== Caenorhabditis elegans kynu-1 (Kynureninase) [Q18026] ==

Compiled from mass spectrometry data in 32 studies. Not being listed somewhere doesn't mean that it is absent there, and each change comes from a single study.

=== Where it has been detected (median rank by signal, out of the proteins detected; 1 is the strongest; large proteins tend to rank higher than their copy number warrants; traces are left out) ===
- gravid adult; no. 340 of 3400 (1 study)
- young adult; no. 900 of 5200 (2 studies, 750 to 1000)
- whole animal; no. 840 of 4300 (5 studies, 80 to 1100)
- whole body; no. 910 of 5100 (8 studies, middle half 750 to 1100)
- whole organism; no. 780 of 3800 (7 studies, 370 to 2100)
- whole worm; no. 660 of 1400 (1 study)
- L4 larva; no. 1200 of 3800 (2 studies, 740 to 1700)
- gonad; no. 1000 of 2500 (1 study)
- adult worm; no. 1100 of 2100 (1 study)
- dauer larva; no. 1600 of 3100 (1 study)
- intestine; no. 1500 of 2200 (1 study)
- larva; no. 2100 of 3300 (1 study)

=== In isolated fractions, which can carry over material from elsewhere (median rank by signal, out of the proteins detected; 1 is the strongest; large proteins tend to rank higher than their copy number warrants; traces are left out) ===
- whole animal, insoluble fraction; no. 270 of 3900 (1 study)
- whole animal, polysomes; no. 740 of 2900 (1 study)
- L4 larva, mitochondria; no. 1700 of 5900 (1 study)

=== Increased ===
- adult day 10 vs adult day 1 [single whole adult Caenorhabditis elegans worms]: 2.7x (n=10)
- adult day 5 vs adult day 1 [single whole adult Caenorhabditis elegans worms]: 5.2x (n=11)
- day 6 vs day 0, wild type [insoluble protein aggregates from Caenorhabditis elegans]: 1.7x (n=3)
- day 5 vs day 1 of adulthood, wild type [whole adult C. elegans worms]: 1.6x (n=4)

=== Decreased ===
- adult day 10 vs adult day 5 [single whole adult Caenorhabditis elegans worms]: 1.5x (n=10)
- ncl-1 RNAi vs control RNAi at adult day 2 [whole adult Caenorhabditis elegans worms fed E. coli HT115]: 1.9x (n=5)
- ncl-1 RNAi vs control RNAi at adult day 6 [whole adult Caenorhabditis elegans worms fed E. coli HT115]: 1.5x (n=5)
- rpn-6 RNAi vs empty vector RNAi [whole day 5 adult Caenorhabditis elegans worms]: 2.7x (n=3)
- 200 µg/mL silica nanoparticles vs water mock control [whole 4-day-old adult Caenorhabditis elegans EG1285 unc-47p::GFP GABAergic reporter worms]: 2.6x (n=6)

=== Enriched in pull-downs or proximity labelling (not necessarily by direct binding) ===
- telomeric DNA (TTAGGC)n pull-down vs control DNA (AGGTCA)n pull-down [biotinylated DNA pull-downs from nuclear-enriched extracts of gravid adult Caenorhabditis elegans]: 2.3x (n=8, technical repeats)
- TurboID::NPP-14 pull-down vs TurboID::PIE-1 3'UTR control [TurboID proximity-labelling pull-downs from adult Caenorhabditis elegans]: 2.8x (n=3)
- SUTU-7::TurboID pull-down vs rab-3 promoter TurboID control pull-down [streptavidin pull-downs from whole-worm lysates of Caenorhabditis elegans]: 3.6x (n=3)
- ENDU-2::EGFP pull-down vs control pull-down [anti-GFP immunoprecipitates from Caenorhabditis elegans animals]: quantified only in ENDU-2 IP (n=2)